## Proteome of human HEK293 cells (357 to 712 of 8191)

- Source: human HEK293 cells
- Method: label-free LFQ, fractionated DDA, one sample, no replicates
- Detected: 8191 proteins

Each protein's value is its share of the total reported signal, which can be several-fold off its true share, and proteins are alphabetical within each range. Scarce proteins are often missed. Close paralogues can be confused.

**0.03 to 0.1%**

| Gene | Name |
| --- | --- |
| A0A096LPI6 |  |
| AARS1 | Alanine--tRNA ligase, cytoplasmic |
| ABCF1 | ATP-binding cassette sub-family F member 1 |
| ACAT2 | Acetyl-CoA acetyltransferase, cytosolic |
| ACIN1 | Apoptotic chromatin condensation inducer 1 |
| ACO2 | Aconitate hydratase, mitochondrial |
| ACTC1/ACTA1 | Actin, alpha cardiac muscle 1 |
| ACTN1 | Alpha-actinin-1 |
| ACTR3 | Actin-related protein 3 |
| ADH5 | Alcohol dehydrogenase class-3 |
| ADSS2 | Adenylosuccinate synthetase isozyme 2 |
| AHSA1 | Activator of 90 kDa heat shock protein ATPase homolog 1 |
| AIFM1 | Apoptosis-inducing factor 1, mitochondrial |
| AK2 | Adenylate kinase 2, mitochondrial |
| AKR1A1 | Aldo-keto reductase family 1 member A1 |
| AKR1B1 | Aldo-keto reductase family 1 member B1 |
| ALDH1A1 | Aldehyde dehydrogenase 1A1 |
| ALYREF | THO complex subunit 4 |
| ANP32B | Acidic leucine-rich nuclear phosphoprotein 32 family member B |
| AP1B1 | AP-1 complex subunit beta-1 |
| API5 | Apoptosis inhibitor 5 |
| APRT | Adenine phosphoribosyltransferase |
| ARCN1 | Coatomer subunit delta |
| ARF1 | ADP-ribosylation factor 1 |
| ARHGDIA | Rho GDP-dissociation inhibitor 1 |
| ARPC2 | Actin-related protein 2/3 complex subunit 2 |
| ASNS | Asparagine synthetase [glutamine-hydrolyzing] |
| ATAD3A | ATPase family AAA domain-containing protein 3A |
| ATP1B3 | Sodium/potassium-transporting ATPase subunit beta-3 |
| ATP6V1A | V-type proton ATPase catalytic subunit A |
| ATXN2L | Ataxin-2-like protein |
| B4DH52 | General transcription factor II-I |
| BANF1 | Barrier-to-autointegration factor |
| BASP1 | Brain acid soluble protein 1 |
| BAZ1B | Tyrosine-protein kinase BAZ1B |
| BCAP31 | B-cell receptor-associated protein 31 |
| BCLAF1 | Bcl-2-associated transcription factor 1 |
| BOLA2 | BolA-like protein 2 |
| BRIX1 | Ribosome biogenesis protein BRX1 homolog |
| BSG | Basigin |
| BUB3 | Mitotic checkpoint protein BUB3 |
| C1QBP | Complement component 1 Q subcomponent-binding protein, mitochondrial |
| CALU | Calumenin |
| CAPZA1 | F-actin-capping protein subunit alpha-1 |
| CAPZB | F-actin-capping protein subunit beta |
| CBR1 | Carbonyl reductase [NADPH] 1 |
| CBX3 | Chromobox protein homolog 3 |
| CCAR2 | Cell cycle and apoptosis regulator protein 2 |
| CDC37 | Hsp90 co-chaperone Cdc37 |
| CDC5L | Cell division cycle 5-like protein |
| CDK1 | Cyclin-dependent kinase 1 |
| CIP29 | CIP29 protein |
| CKAP4 | Cytoskeleton-associated protein 4 |
| CKAP5 | Cytoskeleton-associated protein 5 |
| CLIC4 | Chloride intracellular channel protein 4 |
| COPB1 | Coatomer subunit beta |
| COPB2 | Coatomer subunit beta' |
| COPG1 | Coatomer subunit gamma-1 |
| COX4I1 | Cytochrome c oxidase subunit 4 isoform 1, mitochondrial |
| COX5A | Cytochrome c oxidase subunit 5A, mitochondrial |
| COX5B | Cytochrome c oxidase subunit 5B, mitochondrial |
| CSDE1 | Cold shock domain-containing protein E1 |
| CTPS1 | CTP synthase 1 |
| CTTN | Src substrate cortactin |
| CYB5R3 | NADH-cytochrome b5 reductase 3 |
| DCTN1 | Dynactin subunit 1 |
| DCTN2 | Dynactin subunit 2 |
| DCTPP1 | dCTP pyrophosphatase 1 |
| DDOST | Dolichyl-diphosphooligosaccharide--protein glycosyltransferase 48 kDa subunit |
| DDX18 | ATP-dependent RNA helicase DDX18 |
| DDX46 | Probable ATP-dependent RNA helicase DDX46 |
| DDX6 | Probable ATP-dependent RNA helicase DDX6 |
| DHX30 | ATP-dependent RNA helicase DHX30 |
| DIAPH1 | Protein diaphanous homolog 1 |
| DNAJA1 | DnaJ homolog subfamily A member 1 |
| DNAJC7 | DnaJ homolog subfamily C member 7 |
| DNAJC8 | DnaJ homolog subfamily C member 8 |
| DNM2 | Dynamin-2 |
| DNMT1 | DNA (cytosine-5)-methyltransferase 1 |
| DTYMK | Thymidylate kinase |
| ECPAS | Proteasome adapter and scaffold protein ECM29 |
| EIF3D | Eukaryotic translation initiation factor 3 subunit D |
| EIF3E | Eukaryotic translation initiation factor 3 subunit E |
| EIF3F | Eukaryotic translation initiation factor 3 subunit F |
| EIF3G | Eukaryotic translation initiation factor 3 subunit G |
| EIF3J | Eukaryotic translation initiation factor 3 subunit J |
| EIF4A3 | Eukaryotic initiation factor 4A-III |
| EIF4B | Eukaryotic translation initiation factor 4B |
| EIF4G2 | Eukaryotic translation initiation factor 4 gamma 2 |
| EIF5 | Eukaryotic translation initiation factor 5 |
| ELAVL1 | ELAV-like protein 1 |
| ELOB | Elongin-B |
| ELOC | Elongin-C |
| EPB41L2 | Band 4.1-like protein 2 |
| ETF1 | Eukaryotic peptide chain release factor subunit 1 |
| ETFA | Electron transfer flavoprotein subunit alpha, mitochondrial |
| ETFB | Electron transfer flavoprotein subunit beta |
| FARSB | Phenylalanine--tRNA ligase beta subunit |
| FEN1 | Flap endonuclease 1 |
| FH | Fumarate hydratase, mitochondrial |
| FHL1 | Four and a half LIM domains protein 1 |
| FKBP3 | Peptidyl-prolyl cis-trans isomerase FKBP3 |
| FUBP3 | Far upstream element-binding protein 3 |
| FUS | RNA-binding protein FUS |
| G3BP2 | Ras GTPase-activating protein-binding protein 2 |
| G6PD | Glucose-6-phosphate 1-dehydrogenase |
| GLOD4 |  |
| GLRX3 | Glutaredoxin-3 |
| GLUD1 | Glutamate dehydrogenase 1, mitochondrial |
| GMPS | GMP synthase [glutamine-hydrolyzing] |
| GNL3 | Guanine nucleotide-binding protein-like 3 |
| GSPT1 | Eukaryotic peptide chain release factor GTP-binding subunit ERF3A |
| GSTO1 | Glutathione S-transferase omega-1 |
| H1-10 | Histone H1.10 |
| H2AZ2/H2AZ1 | Histone H2A.V |
| H3-7 | Histone H3-7 |
| HADHA | Trifunctional enzyme subunit alpha, mitochondrial |
| HADHB | Trifunctional enzyme subunit beta, mitochondrial |
| HARS1 | Histidine--tRNA ligase, cytoplasmic |
| HCFC1 | Host cell factor 1 |
| HDAC1 | Histone deacetylase 1 |
| HEATR1 | HEAT repeat-containing protein 1 |
| HINT1 | Adenosine 5'-monophosphoramidase HINT1 |
| HK1 | Hexokinase-1 |
| HMGB2 | High mobility group protein B2 |
| HMGN3 | High mobility group nucleosome-binding domain-containing protein 3 |
| HNRNPA0 | Heterogeneous nuclear ribonucleoprotein A0 |
| HNRNPH3 | Heterogeneous nuclear ribonucleoprotein H3 |
| HNRNPUL1 | Heterogeneous nuclear ribonucleoprotein U-like protein 1 |
| HNRNPUL2 | Heterogeneous nuclear ribonucleoprotein U-like protein 2 |
| HPRT1 | Hypoxanthine-guanine phosphoribosyltransferase |
| HSD17B10 | 3-hydroxyacyl-CoA dehydrogenase type-2 |
| HSD17B4 | Peroxisomal multifunctional enzyme type 2 |
| HSPA4L | Heat shock 70 kDa protein 4L |
| HSPA6/HSPA7 | Heat shock 70 kDa protein 6 |
| HSPE1 | 10 kDa heat shock protein, mitochondrial |
| HSPH1 | Heat shock protein 105 kDa |
| HYOU1 | Hypoxia up-regulated protein 1 |
| IGF2R | Cation-independent mannose-6-phosphate receptor |
| ILF2 | Interleukin enhancer-binding factor 2 |
| IPO4 | Importin-4 |
| IPO7 | Importin-7 |
| JPT1 | Jupiter microtubule associated homolog 1 |
| KARS1 | Lysine--tRNA ligase |
| KHDRBS1 | KH domain-containing, RNA-binding, signal transduction-associated protein 1 |
| KPNA2 | Importin subunit alpha-1 |
| KRT1 | Keratin, type II cytoskeletal 1 |
| KRT18 | Keratin, type I cytoskeletal 18 |
| KRT8 | Keratin, type II cytoskeletal 8 |
| KTN1 | Kinectin |
| LAP3 | Cytosol aminopeptidase |
| LARP1 | La-related protein 1 |
| LETM1 | Mitochondrial proton/calcium exchanger protein |
| LMNB2 | Lamin-B2 |
| LONP1 | Lon protease homolog, mitochondrial |
| LRRC59 | Leucine-rich repeat-containing protein 59 |
| LTA4H | Leukotriene A-4 hydrolase |
| LUC7L2 | Luc7-like protein |
| MACF1 | Microtubule actin crosslinking factor 1 |
| MACROH2A1 | Core histone macro-H2A.1 |
| MAGOH | Protein mago nashi homolog |
| MAP1B | Microtubule-associated protein 1B |
| MAPK1 | Mitogen-activated protein kinase 1 |
| MAPRE1 | Microtubule-associated protein RP/EB family member 1 |
| MDN1 | Midasin |
| MKI67 | Proliferation marker protein Ki-67 |
| MSH6 | DNA mismatch repair protein Msh6 |
| MT-CO2 | Cytochrome c oxidase subunit 2 |
| MTREX | Exosome RNA helicase MTR4 |
| MYL6 | Myosin light polypeptide 6 |
| MYL6B | Myosin light chain 6B |
| NAA10 | N-alpha-acetyltransferase 10 |
| NACA | Nascent polypeptide-associated complex subunit alpha, muscle-specific form |
| NAMPT | Nicotinamide phosphoribosyltransferase |
| NAT10 | RNA cytidine acetyltransferase |
| NCAPD2 | Condensin complex subunit 1 |
| NOLC1 | Nucleolar and coiled-body phosphoprotein 1 |
| NOP2 | 28S rRNA (cytosine(4447)-C(5))-methyltransferase |
| NOP58 | Nucleolar protein 58 |
| NSF | Vesicle-fusing ATPase |
| NSUN2 | RNA cytosine C(5)-methyltransferase NSUN2 |
| NUP155 | Nuclear pore complex protein Nup155 |
| NUP205 | Nuclear pore complex protein Nup205 |
| NUP93 | Nuclear pore complex protein Nup93 |
| NUP98 | Nuclear pore complex protein Nup98-Nup96 |
| OAT | Ornithine aminotransferase, mitochondrial |
| OLA1 | Obg-like ATPase 1 |
| OTUB1 | Ubiquitin thioesterase OTUB1 |
| PABPC4 | Polyadenylate-binding protein |
| PAK2 | Serine/threonine-protein kinase PAK 2 |
| PCMT1 | Protein-L-isoaspartate(D-aspartate) O-methyltransferase |
| PDCD11 | Protein RRP5 homolog |
| PDCD4 | Programmed cell death protein 4 |
| PDCD5 | Programmed cell death protein 5 |
| PDHA1 | Pyruvate dehydrogenase E1 component subunit alpha, somatic form, mitochondrial |
| PDHB | Pyruvate dehydrogenase E1 component subunit beta, mitochondrial |
| PDLIM1 | PDZ and LIM domain protein 1 |
| PDS5A | Sister chromatid cohesion protein PDS5 homolog A |
| PEDS1-UBE2V1 | HCG2044781 |
| PFAS | Phosphoribosylformylglycinamidine synthase |
| PFKP | ATP-dependent 6-phosphofructokinase, platelet type |
| PGD | 6-phosphogluconate dehydrogenase, decarboxylating |
| PGRMC1 | Membrane-associated progesterone receptor component 1 |
| PIN4 | Peptidyl-prolyl cis-trans isomerase NIMA-interacting 4 |
| PITPNB | Phosphatidylinositol transfer protein beta isoform |
| PNN | Pinin |
| PNP | Purine nucleoside phosphorylase |
| PPM1G | Protein phosphatase 1G |
| PPP2CA | Serine/threonine-protein phosphatase 2A catalytic subunit alpha isoform |
| PPP2R2A | Serine/threonine-protein phosphatase 2A 55 kDa regulatory subunit B alpha isoform |
| PPP5C | Serine/threonine-protein phosphatase 5 |
| PRMT1 | Protein arginine N-methyltransferase 1 |
| PRPF19 | Pre-mRNA-processing factor 19 |
| PRPF6 | Pre-mRNA-processing factor 6 |
| PRPS2 | Ribose-phosphate pyrophosphokinase 2 |
| PRRC2C | Protein PRRC2C |
| PSIP1 | PC4 and SFRS1-interacting protein |
| PSMA3 | Proteasome subunit alpha type-3 |
| PSMA4 | Proteasome subunit alpha type-4 |
| PSMA6 | Proteasome subunit alpha type-6 |
| PSMB5 | Proteasome subunit beta type-5 |
| PSMB7 | Proteasome subunit beta type-7 |
| PSMC1 | 26S proteasome regulatory subunit 4 |
| PSMC3 | 26S proteasome regulatory subunit 6A |
| PSMC4 | 26S proteasome regulatory subunit 6B |
| PSMC5 | 26S proteasome regulatory subunit 8 |
| PSMC6 | 26S proteasome regulatory subunit 10B |
| PSMD1 | 26S proteasome non-ATPase regulatory subunit 1 |
| PSMD13 | 26S proteasome non-ATPase regulatory subunit 13 |
| PSMD3 | 26S proteasome non-ATPase regulatory subunit 3 |
| PSMD6 | 26S proteasome non-ATPase regulatory subunit 6 |
| PSMD7 | 26S proteasome non-ATPase regulatory subunit 7 |
| PTGES3 | Prostaglandin E synthase 3 |
| PYGL | Glycogen phosphorylase, liver form |
| Q53FT8 | Proteasome subunit beta type |
| QARS1 | Glutamine--tRNA ligase |
| RAB11B | Ras-related protein Rab-11B |
| RAB14 | Ras-related protein Rab-14 |
| RAB7A | Ras-related protein Rab-7a |
| RAD50 | DNA repair protein RAD50 |
| RANGAP1 | Ran GTPase-activating protein 1 |
| RBBP4 | Histone-binding protein RBBP4 |
| RBM12 | RNA-binding protein 12 |
| RBM14 | RNA-binding protein 14 |
| RBM25 | RNA-binding protein 25 |
| RBM39 | RNA-binding protein 39 |
| RBM4 | RNA-binding protein 4 |
| RBM8A | RNA-binding protein 8A |
| RCN1 | Reticulocalbin-1 |
| RHOA | Transforming protein RhoA |
| RNH1 | Ribonuclease inhibitor |
| RPL13A | Large ribosomal subunit protein uL13 |
| RPL19 | Large ribosomal subunit protein eL19 |
| RPL21 | Large ribosomal subunit protein eL21 |
| RPL22 | Large ribosomal subunit protein eL22 |
| RPL24 | Large ribosomal subunit protein eL24 |
| RPL28 | Large ribosomal subunit protein eL28 |
| RPL29 | Large ribosomal subunit protein eL29 |
| RPL30 | Large ribosomal subunit protein eL30 |
| RPL32 | Large ribosomal subunit protein eL32 |
| RPL34 | Large ribosomal subunit protein eL34 |
| RPL36 | Large ribosomal subunit protein eL36 |
| RPL9 | Large ribosomal subunit protein uL6 |
| RPN2 | Dolichyl-diphosphooligosaccharide--protein glycosyltransferase subunit 2 |
| RPS10-NUDT3 | Small ribosomal subunit protein eS10 |
| RPS15A | Small ribosomal subunit protein uS8 |
| RPS21 | Small ribosomal subunit protein eS21 |
| RPS23 | Small ribosomal subunit protein uS12 |
| RPS26 | Small ribosomal subunit protein eS26 |
| RPS27 | Small ribosomal subunit protein eS27 |
| RPS28 | Small ribosomal subunit protein eS28 |
| RPS7 | Small ribosomal subunit protein eS7 |
| RRP1B | Ribosomal RNA processing protein 1 homolog B |
| RTRAF | RNA transcription, translation and transport factor protein |
| S100A11 | Protein S100-A11 |
| SAE1 | SUMO-activating enzyme subunit 1 |
| SARS1 | Serine--tRNA ligase, cytoplasmic |
| SDHA | Succinate dehydrogenase [ubiquinone] flavoprotein subunit, mitochondrial |
| SEC31A | Protein transport protein Sec31A |
| SEPTIN11 | Septin-11 |
| SEPTIN2 | Septin-2 |
| SEPTIN7 | Septin-7 |
| SF3A3 | Splicing factor 3A subunit 3 |
| SFXN1 | Sideroflexin-1 |
| SKP1 | S-phase kinase-associated protein 1 |
| SLC3A2 | Amino acid transporter heavy chain SLC3A2 |
| SMARCA5 | SWI/SNF-related matrix-associated actin-dependent regulator of chromatin subfamily A member 5 |
| SMARCC1 | SWI/SNF complex subunit SMARCC1 |
| SMC2 | Structural maintenance of chromosomes protein 2 |
| SMC4 | Structural maintenance of chromosomes protein 4 |
| SNRPA1 | U2 small nuclear ribonucleoprotein A' |
| SNRPB/SNRPN | Small nuclear ribonucleoprotein-associated proteins B and B' |
| SNRPD2 | Small nuclear ribonucleoprotein Sm D2 |
| SNRPD3 | Small nuclear ribonucleoprotein Sm D3 |
| SNU13 | NHP2-like protein 1 |
| SPAG9 | C-Jun-amino-terminal kinase-interacting protein 4 |
| SRI | Sorcin |
| SRM | Spermidine synthase |
| SRP9 | Signal recognition particle 9 kDa protein |
| SRRM2 | Serine/arginine repetitive matrix protein 2 |
| SRRT | Serrate RNA effector molecule homolog |
| SRSF6 | Serine/arginine-rich splicing factor 6 |
| SRSF9 | Serine/arginine-rich splicing factor 9 |
| SSBP1 | Single-stranded DNA-binding protein, mitochondrial |
| SSRP1 | FACT complex subunit SSRP1 |
| ST13/ST13P5 | Hsc70-interacting protein |
| STUB1 | E3 ubiquitin-protein ligase CHIP |
| SUB1 | Activated RNA polymerase II transcriptional coactivator p15 |
| SUMO2 | Small ubiquitin-related modifier 2 |
| TAF15 | TATA-binding protein-associated factor 2N |
| TBCA | Tubulin-specific chaperone A |
| TCERG1 | Transcription elongation regulator 1 |
| TECR | Very-long-chain enoyl-CoA reductase |
| THRAP3 | Thyroid hormone receptor-associated protein 3 |
| TMSB10 | Thymosin beta-10 |
| TMSB4X | Thymosin beta-4 |
| TNPO1 | Transportin-1 |
| TPD52L2 | Tumor protein D54 |
| TPM4 | Tropomyosin alpha-4 chain |
| TPP2 | Tripeptidyl-peptidase 2 |
| TTLL12 | Tubulin--tyrosine ligase-like protein 12 |
| TUBB2B | Tubulin beta-2B chain |
| U2AF2 | Splicing factor U2AF 65 kDa subunit |
| UBA2 | SUMO-activating enzyme subunit 2 |
| UBE2K | Ubiquitin-conjugating enzyme E2 K |
| UBE2M | NEDD8-conjugating enzyme Ubc12 |
| UBE2N/UBE2NL | Ubiquitin-conjugating enzyme E2 N |
| UBR4 | E3 ubiquitin-protein ligase UBR4 |
| UPF1 | Regulator of nonsense transcripts 1 |
| UQCRC1 | Cytochrome b-c1 complex subunit 1, mitochondrial |
| UQCRC2 | Cytochrome b-c1 complex subunit 2, mitochondrial |
| USP14 | Ubiquitin carboxyl-terminal hydrolase 14 |
| USP5 | Ubiquitin carboxyl-terminal hydrolase 5 |
| USP7 | Ubiquitin carboxyl-terminal hydrolase 7 |
| USP9X | Ubiquitin carboxyl-terminal hydrolase 9X |
| VPS35 | Vacuolar protein sorting-associated protein 35 |
| WARS1 | Tryptophan--tRNA ligase, cytoplasmic |
| WDR1 | WD repeat-containing protein 1 |
| WDR11 | WD repeat-containing protein 11 |
| XPO5 | Exportin-5 |
| YBX3 | Y-box-binding protein 3 |
| YWHAG | 14-3-3 protein gamma |
| ZC3HAV1 | Zinc finger CCCH-type containing, antiviral 1 |
| ZNF326 | DBIRD complex subunit ZNF326 |

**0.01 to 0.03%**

| Gene | Description |
| --- | --- |
| ATP5F1C | ATP synthase F(1) complex subunit gamma, mitochondrial |
| CNBP | CCHC-type zinc finger nucleic acid binding protein |
| DKC1 | H/ACA ribonucleoprotein complex subunit DKC1 |
| EIF1AX | Eukaryotic translation initiation factor 1A, X-chromosomal |
| GNB2 | Guanine nucleotide-binding protein G(I)/G(S)/G(T) subunit beta-2 |
| GSR | Glutathione reductase, mitochondrial |
| MDC1 | Mediator of DNA damage checkpoint protein 1 |
| MEX3D | RNA-binding protein MEX3D |
| PRMT5 | Protein arginine N-methyltransferase 5 |
| RAB1B | Ras-related protein Rab-1B |
| TSN | Translin |
| YWHAH | 14-3-3 protein eta |